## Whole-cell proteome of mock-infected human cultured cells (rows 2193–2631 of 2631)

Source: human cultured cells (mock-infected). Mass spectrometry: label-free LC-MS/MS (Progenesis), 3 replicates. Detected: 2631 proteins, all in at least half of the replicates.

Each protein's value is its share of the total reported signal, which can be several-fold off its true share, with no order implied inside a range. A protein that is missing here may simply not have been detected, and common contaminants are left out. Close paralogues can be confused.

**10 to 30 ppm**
gene_name	name
CBX8	Chromobox protein homolog 8
COPZ1	Coatomer subunit zeta-1
DDX20	Probable ATP-dependent RNA helicase DDX20
FAM120A	Constitutive coactivator of PPAR-gamma-like protein 1
FERMT2	Fermitin family homolog 2
GDI1	Rab GDP dissociation inhibitor alpha
KPNA1	Importin subunit alpha-5
MRGBP	MRG/MORF4L-binding protein
MRPS5	Small ribosomal subunit protein uS5m
NAA50	N-alpha-acetyltransferase 50
NCAPH	Condensin complex subunit 2
NCBP3	Nuclear cap-binding protein subunit 3
PDS5B	Sister chromatid cohesion protein PDS5 homolog B
PHAX	Phosphorylated adapter RNA export protein
PSME3IP1	PSME3-interacting protein
RAB11FIP5	Rab11 family-interacting protein 5
SDF4	45 kDa calcium-binding protein
SLC12A2	Solute carrier family 12 member 2
SLC27A4	Long-chain fatty acid transport protein 4
SLC29A1	Equilibrative nucleoside transporter 1
SNTB2	Beta-2-syntrophin
SPG21	Maspardin
TCIRG1	V-type proton ATPase 116 kDa subunit a 3
TIMM10	Mitochondrial import inner membrane translocase subunit Tim10

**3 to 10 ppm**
gene_name	description
AAR2	Protein AAR2 homolog
ABCB7	Iron-sulfur clusters transporter ABCB7, mitochondrial
ABCC2	ATP-binding cassette sub-family C member 2
ABCC4	ATP-binding cassette sub-family C member 4
ACAT2	Acetyl-CoA acetyltransferase, cytosolic
ACSF2	Medium-chain acyl-CoA ligase ACSF2, mitochondrial
ACSF3	Malonate--CoA ligase ACSF3, mitochondrial
ACTBL2	Beta-actin-like protein 2
ADD1	Alpha-adducin
ADK	Adenosine kinase
ADPRS	ADP-ribosylhydrolase ARH3
AFDN	Afadin
AFF4	AF4/FMR2 family member 4
AGO2	Protein argonaute-2
AGRN	Agrin
AHCTF1	Protein ELYS
AKAP8	A-kinase anchor protein 8
ALDH16A1	Aldehyde dehydrogenase family 16 member A1
ANO10	Anoctamin-10
ANO6	Anoctamin-6
ANXA6	Annexin A6
AP3B1	AP-3 complex subunit beta-1
AP3D1	AP-3 complex subunit delta-1
ARF5	ADP-ribosylation factor 5
ARHGEF1	Rho guanine nucleotide exchange factor 1
ARIH1	E3 ubiquitin-protein ligase ARIH1
ARL3	ADP-ribosylation factor-like protein 3
ARMC10	Armadillo repeat-containing protein 10
ARMCX3	Armadillo repeat-containing X-linked protein 3
ASPSCR1	Tether containing UBX domain for GLUT4
ATP6V1H	V-type proton ATPase subunit H
ATP7A	Copper-transporting ATPase 1
AURKB	Aurora kinase B
BCS1L	Mitochondrial chaperone BCS1
BMS1	Ribosome biogenesis protein BMS1 homolog
C11orf98	Uncharacterized protein C11orf98
C3orf38	Uncharacterized protein C3orf38
CANT1	Soluble calcium-activated nucleotidase 1
CARM1	Histone-arginine methyltransferase CARM1
CDC42BPB	Serine/threonine-protein kinase MRCK beta
CEP170	Centrosomal protein of 170 kDa
CETN2	Centrin-2
CFDP1	Craniofacial development protein 1
CHAF1B	Chromatin assembly factor 1 subunit B
CHAMP1	Chromosome alignment-maintaining phosphoprotein 1
CLIP1	CAP-Gly domain-containing linker protein 1
CLUH	Clustered mitochondria protein homolog
COA1	Cytochrome c oxidase assembly factor 1 homolog
CPD	Carboxypeptidase D
CPNE1	Copine-1
CPPED1	Serine/threonine-protein phosphatase CPPED1
CREBBP	CREB-binding protein
CSNK1G1	Casein kinase I isoform gamma-1
CTNNBL1	Beta-catenin-like protein 1
CUL2	Cullin-2
CYB5R1	NADH-cytochrome b5 reductase 1
CYFIP1	Cytoplasmic FMR1-interacting protein 1
DBT	Lipoamide acyltransferase component of branched-chain alpha-keto acid dehydrogenase complex, mitochondrial
DDX50	ATP-dependent RNA helicase DDX50
DDX51	ATP-dependent RNA helicase DDX51
DENR	Density-regulated protein
DIAPH1	Protein diaphanous homolog 1
DLGAP4	Disks large-associated protein 4
DNAJC13	DnaJ homolog subfamily C member 13
DNAJC2	DnaJ homolog subfamily C member 2
DRG1	Developmentally-regulated GTP-binding protein 1
DYNC1LI2	Cytoplasmic dynein 1 light intermediate chain 2
DYNLL2	Dynein light chain 2, cytoplasmic
DYNLRB1	Dynein light chain roadblock-type 1
EFL1	Elongation factor-like GTPase 1
EIF4E2	Eukaryotic translation initiation factor 4E type 2
ELL	RNA polymerase II elongation factor ELL
EMC8	ER membrane protein complex subunit 8
ENSA	Alpha-endosulfine
EPN2	Epsin-2
ERCC1	DNA excision repair protein ERCC-1
ETFDH	Electron transfer flavoprotein-ubiquinone oxidoreductase, mitochondrial
EXOC5	Exocyst complex component 5
EXOC7	Exocyst complex component 7
EXOC8	Exocyst complex component 8
FADD	FAS-associated death domain protein
FHL1	Four and a half LIM domains protein 1
FLYWCH2	FLYWCH family member 2
FNBP4	Formin-binding protein 4
FNDC3B	Fibronectin type III domain-containing protein 3B
FTH1	Ferritin heavy chain
GATAD2A	Transcriptional repressor p66-alpha
GCLC	Glutamate--cysteine ligase catalytic subunit
GOPC	Golgi-associated PDZ and coiled-coil motif-containing protein
GPC1	Glypican-1
GPRC5C	G-protein coupled receptor family C group 5 member C
GPS1	COP9 signalosome complex subunit 1
GSS	Glutathione synthetase
GTF2A2	Transcription initiation factor IIA subunit 2
GTF2E2	Transcription initiation factor IIE subunit beta
GTF3C3	General transcription factor 3C polypeptide 3
GTF3C5	General transcription factor 3C polypeptide 5
GTPBP10	GTP-binding protein 10
H2AC18	Histone H2A type 2-A
HAX1	HCLS1-associated protein X-1
HEATR3	HEAT repeat-containing protein 3
HGS	Hepatocyte growth factor-regulated tyrosine kinase substrate
HMBS	Porphobilinogen deaminase
HNRNPA1L3	Heterogeneous nuclear ribonucleoprotein A1-like 3
HPGD	15-hydroxyprostaglandin dehydrogenase [NAD(+)]
HRAS	GTPase HRas
HS2ST1	Heparan sulfate 2-O-sulfotransferase 1
HSDL1	Inactive hydroxysteroid dehydrogenase-like protein 1
IWS1	Protein IWS1 homolog
KDM3B	Lysine-specific demethylase 3B
KIAA2013	Uncharacterized protein KIAA2013
KIF4A	Chromosome-associated kinesin KIF4A
KIFC1	Kinesin-like protein KIFC1
L2HGDH	L-2-hydroxyglutarate dehydrogenase, mitochondrial
LARP7	La-related protein 7
LDAH	Lipid droplet-associated hydrolase
LEMD2	LEM domain-containing protein 2
LEMD3	Inner nuclear membrane protein Man1
LNPEP	Leucyl-cystinyl aminopeptidase
LRRC8A	Volume-regulated anion channel subunit LRRC8A
LRWD1	Leucine-rich repeat and WD repeat-containing protein 1
LSS	Lanosterol synthase
MAN1B1	Endoplasmic reticulum mannosyl-oligosaccharide 1,2-alpha-mannosidase
MAP1S	Microtubule-associated protein 1S
MAP2K3	Dual specificity mitogen-activated protein kinase kinase 3
MAZ	Myc-associated zinc finger protein
MDC1	Mediator of DNA damage checkpoint protein 1
MED1	Mediator of RNA polymerase II transcription subunit 1
MELTF	Melanotransferrin
METTL1	tRNA (guanine-N(7)-)-methyltransferase
MIA3	Transport and Golgi organization protein 1 homolog
MIPEP	Mitochondrial intermediate peptidase
MLPH	Melanophilin
MLYCD	Malonyl-CoA decarboxylase, mitochondrial
MMS19	MMS19 nucleotide excision repair protein homolog
MRM1	rRNA methyltransferase 1, mitochondrial
MRPL16	Large ribosomal subunit protein uL16m
MSI2	RNA-binding protein Musashi homolog 2
MTFR1	Mitochondrial fission regulator 1
MTFR1L	Mitochondrial fission regulator 1-like
MTUS1	Microtubule-associated tumor suppressor 1
MUL1	Mitochondrial ubiquitin ligase activator of NFKB 1
MYLK/MAPK13/MYLK2	Myosin light chain kinase, smooth muscle
MYO1E/MYO1F	Unconventional myosin-Ie
NBN	Nibrin
NDUFAF7	Protein arginine methyltransferase NDUFAF7, mitochondrial
NMNAT1	Nicotinamide/nicotinic acid mononucleotide adenylyltransferase 1
NPEPL1	Probable aminopeptidase NPEPL1
NSRP1	Nuclear speckle splicing regulatory protein 1
NSUN5	28S rRNA (cytosine-C(5))-methyltransferase
NT5C3A	Cytosolic 5'-nucleotidase 3A
NT5DC3	5'-nucleotidase domain-containing protein 3
NUMB	Protein numb homolog
OGA	Protein O-GlcNAcase
ORC4	Origin recognition complex subunit 4
P3H1	Prolyl 3-hydroxylase 1
P3H3	Prolyl 3-hydroxylase 3
PAK2	Serine/threonine-protein kinase PAK 2
PAXBP1	PAX3- and PAX7-binding protein 1
PBK	Lymphokine-activated killer T-cell-originated protein kinase
PBXIP1	Pre-B-cell leukemia transcription factor-interacting protein 1
PCM1	Pericentriolar material 1 protein
PDP1	[Pyruvate dehydrogenase [acetyl-transferring]]-phosphatase 1, mitochondrial
PEX19	Peroxisomal biogenesis factor 19
PI4K2A	Phosphatidylinositol 4-kinase type 2-alpha
PIGT	GPI-anchor transamidase component PIGT
PINX1	PIN2/TERF1-interacting telomerase inhibitor 1
PITPNB/PITPNA	Phosphatidylinositol transfer protein beta isoform
PLBD2	Putative phospholipase B-like 2
PLD3	5'-3' exonuclease PLD3
PLS1	Plastin-1
PLXNB2	Plexin-B2
PMVK	Phosphomevalonate kinase
PNKP	Bifunctional polynucleotide phosphatase/kinase
POLR1A	DNA-directed RNA polymerase I subunit RPA1
POLR1B	DNA-directed RNA polymerase I subunit RPA2
POLR1E	DNA-directed RNA polymerase I subunit RPA49
POLR2D	DNA-directed RNA polymerase II subunit RPB4
POLR3C	DNA-directed RNA polymerase III subunit RPC3
POP1	Ribonucleases P/MRP protein subunit POP1
PPP1R18	Phostensin
PPP1R9A	Neurabin-1
PPP6C	Serine/threonine-protein phosphatase 6 catalytic subunit
PPP6R3	Serine/threonine-protein phosphatase 6 regulatory subunit 3
PRAF2	PRA1 family protein 2
PRKACA	cAMP-dependent protein kinase catalytic subunit alpha
PRKCI	Protein kinase C iota type
PRORP	Mitochondrial ribonuclease P catalytic subunit
PRPF38B	Pre-mRNA-splicing factor 38B
PRPS2	Ribose-phosphate pyrophosphokinase 2
PYM1	Partner of Y14 and mago
RAB43	Ras-related protein Rab-43
RABL3	Rab-like protein 3
RBBP6	E3 ubiquitin-protein ligase RBBP6
RBM12B	RNA-binding protein 12B
RBM19	Probable RNA-binding protein 19
RBM26	RNA-binding protein 26
RBM28	RNA-binding protein 28
RBM6	RNA-binding protein 6
RBPMS	RNA-binding protein with multiple splicing
RFC3	Replication factor C subunit 3
RHOF	Rho-related GTP-binding protein RhoF
RHOT1	Mitochondrial Rho GTPase 1
RIC8A	Chaperone Ric-8A
RIF1	Telomere-associated protein RIF1
RMDN3	Regulator of microtubule dynamics protein 3
RNF121	E3 ubiquitin ligase RNF121
RPL36AL	Ribosomal protein eL42-like
RPS6KA3	Ribosomal protein S6 kinase alpha-3
RRP8	Ribosomal RNA-processing protein 8
RSRC2	Arginine/serine-rich coiled-coil protein 2
SAR1B	Small COPII coat GTPase SAR1B
SCFD2	Sec1 family domain-containing protein 2
SCLY	Selenocysteine lyase
SCRN1	Secernin-1
SCYL2	SCY1-like protein 2
SDHD	Succinate dehydrogenase [ubiquinone] cytochrome b small subunit, mitochondrial
SEC16A	Protein transport protein Sec16A
SENP3	Sentrin-specific protease 3
SGPP1	Sphingosine-1-phosphate phosphatase 1
SHMT1	Serine hydroxymethyltransferase, cytosolic
SIRPB1	Signal-regulatory protein beta-1 isoform 3
SLC25A12	Electrogenic aspartate/glutamate antiporter SLC25A12, mitochondrial
SLC30A5	Proton-coupled zinc antiporter SLC30A5
SLC4A1AP	Kanadaptin
SLC4A7	Sodium bicarbonate cotransporter 3
SLC7A11	Cystine/glutamate transporter
SNX1	Sorting nexin-1
SNX2	Sorting nexin-2
SNX9	Sorting nexin-9
SPECC1	Cytospin-B
SPTLC2	Serine palmitoyltransferase 2
SRPK1	SRSF protein kinase 1
SRPRA	Signal recognition particle receptor subunit alpha
STAM	Signal transducing adapter molecule 1
STBD1	Starch-binding domain-containing protein 1
STK24	Serine/threonine-protein kinase 24
STX6	Syntaxin-6
SUGP2	SURP and G-patch domain-containing protein 2
SUPV3L1	ATP-dependent RNA helicase SUPV3L1, mitochondrial
SVIL	Supervillin
TAOK1	Serine/threonine-protein kinase TAO1
TAP2	Antigen peptide transporter 2
TCF25	Ribosome quality control complex subunit TCF25
TDRKH	Tudor and KH domain-containing protein
TERF2	Telomeric repeat-binding factor 2
TES	Testin
TFAM	Transcription factor A, mitochondrial
TIGAR	Fructose-2,6-bisphosphatase TIGAR
TMEM127	Transmembrane protein 127
TMEM214	Transmembrane protein 214
TMEM30A	Cell cycle control protein 50A
TMF1	TATA element modulatory factor
TMTC3	Protein O-mannosyl-transferase TMTC3
TNFRSF10A	Tumor necrosis factor receptor superfamily member 10A
TNS3	Tensin-3
TOR3A	Torsin-3A
TPRKB	EKC/KEOPS complex subunit TPRKB
TRIM47	E3 ubiquitin-protein ligase TRIM47
TRIP10	Cdc42-interacting protein 4
TRIP12	E3 ubiquitin-protein ligase TRIP12
TRUB1	Pseudouridylate synthase TRUB1
TSKU	Tsukushi
TSR1	Pre-rRNA-processing protein TSR1 homolog
TTC1	Tetratricopeptide repeat protein 1
UACA	Uveal autoantigen with coiled-coil domains and ankyrin repeats
UBA6	Ubiquitin-like modifier-activating enzyme 6
UBE2K	Ubiquitin-conjugating enzyme E2 K
UBQLN2	Ubiquilin-2
UBR4	E3 ubiquitin-protein ligase UBR4
UBR7	Putative E3 ubiquitin-protein ligase UBR7
UBXN1	UBX domain-containing protein 1
UFC1	Ubiquitin-fold modifier-conjugating enzyme 1
UNC45A	Protein unc-45 homolog A
URB2	Unhealthy ribosome biogenesis protein 2 homolog
URI1	Unconventional prefoldin RPB5 interactor 1
USP15	Ubiquitin carboxyl-terminal hydrolase 15
USP9X	Ubiquitin carboxyl-terminal hydrolase 9X
UTP20	Small subunit processome component 20 homolog
VCPIP1	Deubiquitinating protein VCPIP1
VEZT	Vezatin
VPS45	Vacuolar protein sorting-associated protein 45
VPS4B	Vacuolar protein sorting-associated protein 4B
VTI1A	Vesicle transport through interaction with t-SNAREs homolog 1A
WAC	WW domain-containing adapter protein with coiled-coil
WASL	Actin nucleation-promoting factor WASL
XPO5	Exportin-5
XPOT	Exportin-T
YES1	Tyrosine-protein kinase Yes
YTHDF2	YTH domain-containing family protein 2
ZC3HC1	Zinc finger C3HC-type protein 1
ZDHHC13	Palmitoyltransferase ZDHHC13
ZNF24	Zinc finger protein 24
ZNF574	Zinc finger protein 574
ZNF579	Zinc finger protein 579

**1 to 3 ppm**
gene	description
ABT1	Activator of basal transcription 1
AKR1C1	Aldo-keto reductase family 1 member C1
ANKFY1	Rabankyrin-5
ARFRP1	ADP-ribosylation factor-related protein 1
BAZ1A	Bromodomain adjacent to zinc finger domain protein 1A
C3	Complement C3
CAB39	Calcium-binding protein 39
CAMK2G	Calcium/calmodulin-dependent protein kinase type II subunit gamma
CDK5	Cyclin-dependent kinase 5
CHD1	Chromodomain-helicase-DNA-binding protein 1
CHD9	Chromodomain-helicase-DNA-binding protein 9
CHMP2A/BCO1	Charged multivesicular body protein 2a
CIZ1	Cip1-interacting zinc finger protein
CMBL	Carboxymethylenebutenolidase homolog
CXXC1	CXXC-type zinc finger protein 1
DDX31	ATP-dependent DNA helicase DDX31
DLG1	Disks large homolog 1
DNM2	Dynamin-2
EHMT1	Histone-lysine N-methyltransferase EHMT1
EP300	Histone acetyltransferase p300
ERCC4	DNA repair endonuclease XPF
FBXL18	F-box/LRR-repeat protein 18
FRYL	Protein furry homolog-like
GNB4	Guanine nucleotide-binding protein subunit beta-4
GTF3C2	General transcription factor 3C polypeptide 2
HSF1	Heat shock factor protein 1
IFIT1	Antiviral innate immune response effector IFIT1
IFIT5	Interferon-induced protein with tetratricopeptide repeats 5
IGF2BP2	Insulin-like growth factor 2 mRNA-binding protein 2
INTS5	Integrator complex subunit 5
ITCH	E3 ubiquitin-protein ligase Itchy homolog
KIDINS220	Kinase D-interacting substrate of 220 kDa
KRAS	GTPase KRas
LAMA5	Laminin subunit alpha-5
LENG8	Leukocyte receptor cluster member 8
LRRC14	Leucine-rich repeat-containing protein 14
LRRC8E	Volume-regulated anion channel subunit LRRC8E
LYN	Tyrosine-protein kinase Lyn
MACROH2A2	Core histone macro-H2A.2
MAPK3	Mitogen-activated protein kinase 3
MASTL	Serine/threonine-protein kinase greatwall
MECR	Enoyl-[acyl-carrier-protein] reductase, mitochondrial
MED19	Mediator of RNA polymerase II transcription subunit 19
MED23	Mediator of RNA polymerase II transcription subunit 23
MTIF3	Translation initiation factor IF-3, mitochondrial
MYO19	Unconventional myosin-XIX
MYO5A	Unconventional myosin-Va
NAGK	N-acetyl-D-glucosamine kinase
NCOA6	Nuclear receptor coactivator 6
NME6	Nucleoside diphosphate kinase 6
OSBPL9	Oxysterol-binding protein-related protein 9
PIP4K2C	Phosphatidylinositol 5-phosphate 4-kinase type-2 gamma
PNPLA6	Patatin-like phospholipase domain-containing protein 6
PPM1B	Protein phosphatase 1B
PPP2R5D	Serine/threonine-protein phosphatase 2A 56 kDa regulatory subunit delta isoform
PPP2R5E	Serine/threonine-protein phosphatase 2A 56 kDa regulatory subunit epsilon isoform
PRMT3	Protein arginine N-methyltransferase 3
PRPF18	Pre-mRNA-splicing factor 18
PRPSAP2	Phosphoribosyl pyrophosphate synthase-associated protein 2
PYGL	Glycogen phosphorylase, liver form
RAB12	Ras-related protein Rab-12
RAB2B	Ras-related protein Rab-2B
RAP2C	Ras-related protein Rap-2c
RBM33	RNA-binding protein 33
RBMXL1	RNA binding motif protein, X-linked-like-1
REEP4	Receptor expression-enhancing protein 4
REPIN1	DNA-binding protein REPIN1
RFX5	DNA-binding protein RFX5
RILPL1	RILP-like protein 1
RRP36	Ribosomal RNA processing protein 36 homolog
SEC24B	Protein transport protein Sec24B
SERPINB8	Serpin B8
SH3BP4	SH3 domain-binding protein 4
SLC25A17	Peroxisomal membrane protein PMP34
SLK	STE20-like serine/threonine-protein kinase
SNAP29	Synaptosomal-associated protein 29
SORD	Sorbitol dehydrogenase
SRPK2	SRSF protein kinase 2
STK26	Serine/threonine-protein kinase 26
STX18	Syntaxin-18
STXBP1	Syntaxin-binding protein 1
TAF5	Transcription initiation factor TFIID subunit 5
TLK1	Serine/threonine-protein kinase tousled-like 1
TMEM87A	Transmembrane protein 87A
TUBB2B	Tubulin beta-2B chain
URB1	Nucleolar pre-ribosomal-associated protein 1
VAC14	Protein VAC14 homolog
VPS4A	Vacuolar protein sorting-associated protein 4A
ZNF280C	Zinc finger protein 280C
ZNF609	Zinc finger protein 609

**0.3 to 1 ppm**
symbol	protein_name
AARS2	Alanine--tRNA ligase, mitochondrial
BAZ2A	Bromodomain adjacent to zinc finger domain protein 2A
BLM	RecQ-like DNA helicase BLM
BPTF	Nucleosome-remodeling factor subunit BPTF
C17orf75	Protein Njmu-R1
CDR2L	Cerebellar degeneration-related protein 2-like
CHD1L	Chromodomain-helicase-DNA-binding protein 1-like
DAPK3	Death-associated protein kinase 3
DCUN1D5	DCN1-like protein 5
DHX40	Probable ATP-dependent RNA helicase DHX40
EVPL	Envoplakin
FANCD2	Fanconi anemia group D2 protein
FKBP15	FK506-binding protein 15
FOCAD	Focadhesin
HACD2	Very-long-chain (3R)-3-hydroxyacyl-CoA dehydratase 2
HAGH	Hydroxyacylglutathione hydrolase, mitochondrial
ISG15	Ubiquitin-like protein ISG15
LRRC1	Leucine-rich repeat-containing protein 1
MDN1	Midasin
MINK1	Misshapen-like kinase 1
MYO6	Unconventional myosin-VI
PPFIA1	Liprin-alpha-1
RAB3GAP2	Rab3 GTPase-activating protein non-catalytic subunit
SLC7A6	Y+L amino acid transporter 2
SMARCAL1	SWI/SNF-related matrix-associated actin-dependent regulator of chromatin subfamily A-like protein 1
SMC5	Structural maintenance of chromosomes protein 5
SYNE2	Nesprin-2
VPS51	Vacuolar protein sorting-associated protein 51 homolog

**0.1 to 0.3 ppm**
gene_name	name
CIAO3	Cytosolic iron-sulfur assembly component 3
JMJD1C	Probable JmjC domain-containing histone demethylation protein 2C